Title: TG 16:0_18:0_24:0

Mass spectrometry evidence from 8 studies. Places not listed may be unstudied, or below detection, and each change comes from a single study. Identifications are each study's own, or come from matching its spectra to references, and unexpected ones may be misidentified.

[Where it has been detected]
- Angus cells (Canis lupus familiaris) | 1 study
- C2 cells (Canis lupus familiaris) | 1 study
- whole body (Haemonchus contortus) | 1 study
- MIA PaCa-2 cells (Homo sapiens) | 1 study
- PANC-1 cells (Homo sapiens) | 1 study
- white adipose tissue (Homo sapiens) | 1 study
- adrenal gland (Mus musculus) | 1 study
- brown adipose tissue (Mus musculus) | 1 study
- liver (Mus musculus) | 1 study
- blood plasma (Mus musculus) | 1 study
- CD8+ T cells (Mus musculus) | 1 study
- pancreatic tumor cancer cells (Mus musculus) | 1 study
- perigonadal white adipose tissue (Mus musculus) | 1 study

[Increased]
- phosphoethanolamine (5 days) vs control medium — activated OT-I CD8+ T cells from mice expanded in culture — 3.9-fold (n=5)